## Macaca fascicularis EGM_09258, Choline transporter-like protein

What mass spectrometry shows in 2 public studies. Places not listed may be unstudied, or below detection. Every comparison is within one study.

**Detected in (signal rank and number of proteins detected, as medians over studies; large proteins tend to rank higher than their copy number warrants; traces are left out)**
- spinal cord | rank 430 of 5200 (1 study)
- cerebral cortex | rank 1000 of 5300 (1 study)
- liver | rank 2200 of 4300 (1 study)